== GLYMA_10G028300 Cupin type-1 domain-containing protein in Glycine max ==

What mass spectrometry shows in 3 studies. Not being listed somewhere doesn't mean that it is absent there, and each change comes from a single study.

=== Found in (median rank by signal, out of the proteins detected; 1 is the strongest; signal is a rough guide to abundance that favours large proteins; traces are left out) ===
  soy milk [rank 17 of 160 (1 study)]
  radicle [rank 1700 of 3100 (1 study)]

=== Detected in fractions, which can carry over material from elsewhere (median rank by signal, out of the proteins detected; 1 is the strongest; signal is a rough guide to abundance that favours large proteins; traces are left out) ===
  seed, protein isolate [rank 11 of 220 (1 study)]